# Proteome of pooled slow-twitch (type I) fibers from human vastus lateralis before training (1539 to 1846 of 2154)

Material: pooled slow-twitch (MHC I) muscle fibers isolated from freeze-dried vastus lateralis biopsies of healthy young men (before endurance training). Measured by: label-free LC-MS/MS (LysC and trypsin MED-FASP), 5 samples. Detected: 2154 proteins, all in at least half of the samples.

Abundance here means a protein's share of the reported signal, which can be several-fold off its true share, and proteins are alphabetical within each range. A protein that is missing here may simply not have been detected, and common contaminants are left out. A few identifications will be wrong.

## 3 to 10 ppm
A2ML1; ABCF3; ABHD16A; ACSL3; AGRN; AGT; AHCYL2; AKAP1; AKT2; ALYREF; ANP32E; ARIH1; ARL8A/ARL8B; ARPP19; ASB10; ASPSCR1; ATP1A1; ATP6V1E1; ATP6V1F; ATP6V1G1; ATP6V1H; ATPAF1; ATXN2L; AUH.
BCAP31; BCKDHB; BPIFA1; BPNT1; BTF3L4; C4BPA; CARD19; CAV3; CCDC43; CCDC47; CDC42; CDK5RAP3; CEFIP; CHCHD4; CHMP6; CLUH; CLYBL; CMC2; COASY; COPB2; COPS3; COX17; COX7C; CPA3.
CREG1; CRYL1; CRYM; CSNK2A1; CSRP1; CTTN; CUL1; CYB5A; DARS2; DBNL; DCPS; DCTN3; DDAH2; DDX6; DIAPH1; DMAC2L; DNAJA3; DNAJB6; DNAJC11; DST; DUSP23; DYNC1LI1; EIF2B2; EIF3I.
EIF3L; EIF4E3; EMC2; EPB41L1; EPB42; EPDR1; EPHX2; ERP29; ESYT2; FAF1; FAHD2A/FAHD2B; FBXO3; FCN3; FERMT2; FKBP5; GABARAPL2; GBA1; GCLC; GGACT; GM2A; GMPPB; GNB1; GNG12; GOPC.
GPC1; GPX3; GRSF1; GSTM4; GUF1; HAL; HCCS; HGH1; HIKESHI; HLA-A; HMBS; HMGN4; HNRNPR; HNRNPUL2; HPRT1; HSD17B12; HTATSF1; IAH1; IDI1; IGHV3-23; IGLL5/IGLC1; ILVBL; ITGA1; ITGB1.
ITGB1BP2; ITIH5; KHDRBS1; KPNA1; KYAT1; L3HYPDH; LACTB2; LAMP1; LANCL2; LETM1; LGALS3BP; LIMCH1; LNPK; LPCAT3; LRRC15; LYRM7; MACROH2A1; MAEA; MAGT1; MAN2C1; MAP2K4; MCEE; MFAP4; MFN2.
MGLL; MIB2; MIEN1; MIX23; MLEC; MMAB; MMRN2; MOGS; MPO; MRPL14; MRPL37; MRPL39; MRPL46; MRPS18B; MRPS2; MRPS26; MRPS31; MRRF; MSI2; MSRB3; MUC5AC; MVP; MYH7B; MYH8.
MYL9; NAA50; NADK2; NAP1L1; NDUFAF5; NIPSNAP3A; NOMO2/NOMO3; NTPCR; NUBP2; NUDT16; NUDT19; NUDT2; NUDT3; NUDT9; OXSM; PAFAH1B2; PAIP1; PAK2; PALM2AKAP2; PCBP2; PDPR; PEA15; PFAS; PFDN5.
PFKFB2; PGAM5; PGLYRP2; PHYHD1; PIN4; PIP4K2B; PNKD; PON1; PPIB; PPID; PPIL3; PPP1R14B; PPP2R3A; PPP6C; PPP6R2; PRH1; PRKCQ; PRKDC; PRKRA; PRPF31; PSMD5; PSPH; PTCD3; PTPN11.
PURB; PYURF; QKI; RAB1B; RALA; RAP1B/RAP1BL; RBFOX2; RBM14; RBM24; RCN1; RCN2; RDH14; RELA; RILP; RNF170; RPA1; RPL19; RPL21; RPL31; RPL34; RPL38; RPL3L; RPS26/RPS26P11; RPS27L.
RRAD; RRAGA/RRAGB; RUVBL1; SAR1A; SARS1; SCFD1; SCRN3; SEC23A; SENP8; SEPTIN7; SERPIND1; SLC16A3; SLC25A24; SLC27A1; SLC2A1; SLC2A4; SLK; SMAP; SMS; SMYD5; SNCA; SNRPD1; SNRPD2; SNRPD3.
SNTB2; SNX3; SORBS1; SPG7; SRP14; SRSF10; SSB; STARD7; STRN3; STT3B; SUN2; TAF15; TFG; TGFBI; THEM6; TIMM8A; TIMM9; TMCO1; TMED4; TMED5; TMT1A; TOR1AIP1; TRAPPC3; TSC22D3.
U2AF1; U2AF2; UBA6; UBE2G1; UBE2O; UBE2V1; UBR4; UCHL5; UQCC1; UQCC2; UROD; USP7; VPS36; VPS4A; WBP2; WDR37; XPO1; XRN2; YARS1; YKT6.